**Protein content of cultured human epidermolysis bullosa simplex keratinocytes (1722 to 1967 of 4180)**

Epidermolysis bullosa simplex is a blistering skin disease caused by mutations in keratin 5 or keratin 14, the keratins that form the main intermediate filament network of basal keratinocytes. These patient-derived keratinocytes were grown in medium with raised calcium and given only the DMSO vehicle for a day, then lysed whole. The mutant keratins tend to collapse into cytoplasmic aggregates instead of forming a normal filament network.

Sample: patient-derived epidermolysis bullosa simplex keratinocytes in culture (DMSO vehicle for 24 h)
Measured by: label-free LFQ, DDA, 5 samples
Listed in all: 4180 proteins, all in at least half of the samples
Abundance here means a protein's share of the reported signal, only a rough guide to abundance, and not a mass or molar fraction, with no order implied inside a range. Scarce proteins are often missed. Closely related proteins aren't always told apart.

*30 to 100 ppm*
gene	description
AASDHPPT	L-aminoadipate-semialdehyde dehydrogenase-phosphopantetheinyl transferase
ABCD3	ATP-binding cassette sub-family D member 3
ACAD9	Complex I assembly factor ACAD9, mitochondrial
AHCYL1	S-adenosylhomocysteine hydrolase-like protein 1
ALCAM	CD166 antigen
ALDH1A1	Aldehyde dehydrogenase 1A1
ANKFY1	Rabankyrin-5
ANLN	Anillin
ARF5	ADP-ribosylation factor 5
ARFGAP1	ADP-ribosylation factor GTPase-activating protein 1
ARFGAP2	ADP-ribosylation factor GTPase-activating protein 2
ARHGDIB	Rho GDP-dissociation inhibitor 2
ARHGEF2	Rho guanine nucleotide exchange factor 2
ARL8B	ADP-ribosylation factor-like protein 8B
ARMT1	Damage-control phosphatase ARMT1
ATP6V1E1	V-type proton ATPase subunit E 1
BAG2	BAG family molecular chaperone regulator 2
CAMK2D	Calcium/calmodulin-dependent protein kinase type II subunit delta
CASP3	Caspase-3
CBR3	Carbonyl reductase [NADPH] 3
CCDC47	PAT complex subunit CCDC47
CCDC6	Coiled-coil domain-containing protein 6
CDA	Cytidine deaminase
CDC123	Translation initiation factor eIF2 assembly protein
CDC42BPB	Serine/threonine-protein kinase MRCK beta
CFL2	Cofilin-2
CHMP5	Charged multivesicular body protein 5
CHURC1	Protein Churchill
CLASP1	CLIP-associating protein 1
CLIP1	CAP-Gly domain-containing linker protein 1
CLPX	ATP-dependent clpX-like chaperone, mitochondrial
CMAS	N-acylneuraminate cytidylyltransferase
CNPY2	Protein canopy homolog 2
CORO2A	Coronin-2A
CPSF2	Cleavage and polyadenylation specificity factor subunit 2
CRTAP	Cartilage-associated protein
CSTF2T	Cleavage stimulation factor subunit 2 tau variant
CYB5B	Cytochrome b5 type B
CZIB	CXXC motif containing zinc binding protein
DCTD	Deoxycytidylate deaminase
DDX23	Probable ATP-dependent RNA helicase DDX23
DDX56	Probable ATP-dependent RNA helicase DDX56
DECR1	2,4-dienoyl-CoA reductase [(3E)-enoyl-CoA-producing], mitochondrial
DHX29	ATP-dependent RNA helicase DHX29
DHX36	ATP-dependent DNA/RNA helicase DHX36
DIS3	Exosome complex exonuclease RRP44
DNAJC3	DnaJ homolog subfamily C member 3
DSG3	Desmoglein-3
ECI2	Enoyl-CoA delta isomerase 2
EEF1E1	Eukaryotic translation elongation factor 1 epsilon-1
EIF2B1	Translation initiation factor eIF2B subunit alpha
EIF2B5	Translation initiation factor eIF2B subunit epsilon
EIF4E2	Eukaryotic translation initiation factor 4E type 2
ELP2	Elongator complex protein 2
ENO2	Gamma-enolase
ENSA	Alpha-endosulfine
EPPK1	Epiplakin
ESRP1	Epithelial splicing regulatory protein 1
ESYT2	Extended synaptotagmin-2
F11R	Junctional adhesion molecule A
FADS2	Acyl-CoA 6-desaturase
FAHD2A/FAHD2B	Oxaloacetate tautomerase FAHD2A, mitochondrial
FAM114A2	Protein FAM114A2
FAM162A	Protein FAM162A
FAM83A	Protein FAM83A
FAM98A	Protein FAM98A
FHOD1	FH1/FH2 domain-containing protein 1
FKBP2	Peptidyl-prolyl cis-trans isomerase FKBP2
GATAD2B	Transcriptional repressor p66-beta
GBE1	1,4-alpha-glucan-branching enzyme
GFM1	Elongation factor G, mitochondrial
GIT1	ARF GTPase-activating protein GIT1
GLG1	Golgi apparatus protein 1
GNAI3	Guanine nucleotide-binding protein G(i) subunit alpha-3
GOLGA2	Golgin subfamily A member 2
GOLGA3	Golgin subfamily A member 3
GOLGB1	Golgin subfamily B member 1
GPX1	Glutathione peroxidase 1
GSTM3	Glutathione S-transferase Mu 3
GTF2F1	General transcription factor IIF subunit 1
GYG1	Glycogenin-1
H2AC21	Histone H2A type 2-B
HEBP2	Heme-binding protein 2
HIBADH	3-hydroxyisobutyrate dehydrogenase, mitochondrial
HINT2	Adenosine 5'-monophosphoramidase HINT2
HMBS	Porphobilinogen deaminase
HTATIP2	Protein HTATIP2
HYPK	Huntingtin-interacting protein K
IFIT5	Interferon-induced protein with tetratricopeptide repeats 5
IST1	IST1 homolog
IVD	Isovaleryl-CoA dehydrogenase, mitochondrial
KLC3	Kinesin light chain 3
KYAT3	Kynurenine--oxoglutarate transaminase 3
LAMTOR3	Ragulator complex protein LAMTOR3
LAMTOR5	Ragulator complex protein LAMTOR5
LRRC40	Leucine-rich repeat-containing protein 40
LSG1	Large subunit GTPase 1 homolog
LSM14B	Protein LSM14 homolog B
LSM2	U6 snRNA-associated Sm-like protein LSm2
LSM3	U6 snRNA-associated Sm-like protein LSm3
LSM6	U6 snRNA-associated Sm-like protein LSm6
MAP1LC3B/MAP1LC3B2	Microtubule-associated protein 1 light chain 3 beta
MAP2K3	Dual specificity mitogen-activated protein kinase kinase 3
MAP7D1	MAP7 domain-containing protein 1
MBNL1	Muscleblind-like protein 1
MCFD2	Multiple coagulation factor deficiency protein 2
MESD	LRP chaperone MESD
MGST1	Microsomal glutathione S-transferase 1
MIX23	Protein MIX23
MOB4	MOB-like protein phocein
MOCS3	Adenylyltransferase and sulfurtransferase MOCS3
MPST	3-mercaptopyruvate sulfurtransferase
MRPL1	Large ribosomal subunit protein uL1m
MRPL3	Large ribosomal subunit protein uL3m
MRPL39	Large ribosomal subunit protein mL39
MRPL4	Large ribosomal subunit protein uL4m
MRPL46	Large ribosomal subunit protein mL46
MRPS22	Small ribosomal subunit protein mS22
MTHFD1L	Monofunctional C1-tetrahydrofolate synthase, mitochondrial
MTOR	Serine/threonine-protein kinase mTOR
MYCBP	c-Myc-binding protein
NDC80	Kinetochore protein NDC80 homolog
NDUFA10	NADH dehydrogenase [ubiquinone] 1 alpha subcomplex subunit 10, mitochondrial
NDUFA5	NADH dehydrogenase [ubiquinone] 1 alpha subcomplex subunit 5
NDUFA6	NADH dehydrogenase [ubiquinone] 1 alpha subcomplex subunit 6
NDUFA8	NADH dehydrogenase [ubiquinone] 1 alpha subcomplex subunit 8
NDUFA9	NADH dehydrogenase [ubiquinone] 1 alpha subcomplex subunit 9, mitochondrial
NDUFAB1	Acyl carrier protein, mitochondrial
NDUFV1	NADH dehydrogenase [ubiquinone] flavoprotein 1, mitochondrial
NEK9	Serine/threonine-protein kinase Nek9
NHLRC2	NHL repeat-containing protein 2
NIBAN1	Protein Niban 1
NIF3L1	NIF3-like protein 1
NOL11	Nucleolar protein 11
NOL9	Polynucleotide 5'-hydroxyl-kinase NOL9
NSF	Vesicle-fusing ATPase
NTMT1	N-terminal Xaa-Pro-Lys N-methyltransferase 1
NUP188	Nucleoporin NUP188
NUP43	Nucleoporin Nup43
NUP85	Nuclear pore complex protein Nup85
NUP88	Nuclear pore complex protein Nup88
OGFR	Opioid growth factor receptor
OSBPL3	Oxysterol-binding protein-related protein 3
OSBPL9	Oxysterol-binding protein-related protein 9
OXSR1	Serine/threonine-protein kinase OSR1
PARVA	Alpha-parvin
PBK	Lymphokine-activated killer T-cell-originated protein kinase
PC	Pyruvate carboxylase, mitochondrial
PDXDC1	Pyridoxal-dependent decarboxylase domain-containing protein 1
PEA15	Astrocytic phosphoprotein PEA-15
PELP1	Proline-, glutamic acid- and leucine-rich protein 1
PHPT1	14 kDa phosphohistidine phosphatase
PITPNA	Phosphatidylinositol transfer protein alpha isoform
PLPBP	Pyridoxal phosphate homeostasis protein
POLDIP3	Polymerase delta-interacting protein 3
PPIH	Peptidyl-prolyl cis-trans isomerase H
PPM1F	Protein phosphatase 1F
PPP1R2/PPP1R2B	Protein phosphatase inhibitor 2
PPP1R7	Protein phosphatase 1 regulatory subunit 7
PPT1	Palmitoyl-protein thioesterase 1
PRKAA1	5'-AMP-activated protein kinase catalytic subunit alpha-1
PRKAG1	5'-AMP-activated protein kinase subunit gamma-1
PRKCI	Protein kinase C iota type
PRKRA	Interferon-inducible double-stranded RNA-dependent protein kinase activator A
PRPSAP1	Phosphoribosyl pyrophosphate synthase-associated protein 1
PRRC1	Protein PRRC1
PSME3IP1	PSME3-interacting protein
PSME4	Proteasome activator complex subunit 4
PSMG1	Proteasome assembly chaperone 1
PTCD3	Small ribosomal subunit protein mS39
PTK2	Focal adhesion kinase 1
PTRH2	Peptidyl-tRNA hydrolase 2, mitochondrial
PUM1	Pumilio homolog 1
PUS7	Pseudouridylate synthase 7 homolog
RAB18	Ras-related protein Rab-18
RAB1B	Ras-related protein Rab-1B
RAD23A	UV excision repair protein RAD23 homolog A
RAI14	Ankycorbin
RBM10	RNA-binding protein 10
REEP5	Receptor expression-enhancing protein 5
REXO2	Oligoribonuclease, mitochondrial
RHEB	GTP-binding protein Rheb
RNF20	E3 ubiquitin-protein ligase BRE1A
ROMO1	Reactive oxygen species modulator 1
RPLP1	Large ribosomal subunit protein P1
RPP30	Ribonuclease P protein subunit p30
RRP1B	Ribosomal RNA processing protein 1 homolog B
SAMM50	Sorting and assembly machinery component 50 homolog
SAP18	Histone deacetylase complex subunit SAP18
SCARB2	Lysosome membrane protein 2
SEC24B	Protein transport protein Sec24B
SEC63	Translocation protein SEC63 homolog
SF3B6	Splicing factor 3B subunit 6
SFXN3	Sideroflexin-3
SLC16A1	Monocarboxylate transporter 1
SMARCA4	SWI/SNF-related matrix-associated actin-dependent regulator of chromatin subfamily A member 4
SMCHD1	Structural maintenance of chromosomes flexible hinge domain-containing protein 1
SMTN	Smoothelin
SNX9	Sorting nexin-9
SOD2	Superoxide dismutase [Mn], mitochondrial
SPG7	Mitochondrial inner membrane m-AAA protease component paraplegin
SQSTM1	Sequestosome-1
SRSF5	Serine/arginine-rich splicing factor 5
STAM	Signal transducing adapter molecule 1
STK10	Serine/threonine-protein kinase 10
STRN3	Striatin-3
STT3A	Dolichyl-diphosphooligosaccharide--protein glycosyltransferase subunit STT3A
STXBP1	Syntaxin-binding protein 1
SUMF2	Inactive C-alpha-formylglycine-generating enzyme 2
SUPT6H	Transcription elongation factor SPT6
TACO1	Translational activator of cytochrome c oxidase 1
TIMM50	Mitochondrial import inner membrane translocase subunit TIM50
TIMM9	Mitochondrial import inner membrane translocase subunit Tim9
TM9SF4	Transmembrane 9 superfamily member 4
TMED2	Transmembrane emp24 domain-containing protein 2
TMEM43	Transmembrane protein 43
TNPO2	Transportin-2
TOR1AIP1	Torsin-1A-interacting protein 1
TPD52L1	Tumor protein D53
TPX2	Targeting protein for Xklp2
TRAF2	TNF receptor-associated factor 2
TRIP12	E3 ubiquitin-protein ligase TRIP12
TSNAX	Translin-associated protein X
TSPYL1	Testis-specific Y-encoded-like protein 1
TTI1	TELO2-interacting protein 1 homolog
TTN	Titin
TUBB2B	Tubulin beta-2B chain
TUBGCP2	Gamma-tubulin complex component 2
UACA	Uveal autoantigen with coiled-coil domains and ankyrin repeats
UBA5	Ubiquitin-like modifier-activating enzyme 5
UBE2O	(E3-independent) E2 ubiquitin-conjugating enzyme
UBXN7	UBX domain-containing protein 7
UQCRB	Cytochrome b-c1 complex subunit 7
USP24	Ubiquitin carboxyl-terminal hydrolase 24
USP47	Ubiquitin carboxyl-terminal hydrolase 47
UTP4	U3 small nucleolar RNA-associated protein 4 homolog
VPS28	Vacuolar protein sorting-associated protein 28 homolog
WASHC5	WASH complex subunit 5
WDFY1	WD repeat and FYVE domain-containing protein 1
WDR36	WD repeat-containing protein 36
XAB2	Pre-mRNA-splicing factor SYF1
YAP1	Transcriptional coactivator YAP1
YLPM1	YLP motif-containing protein 1
YTHDF3	YTH domain-containing family protein 3
ZNRD2	Protein ZNRD2
ZPR1	Zinc finger protein ZPR1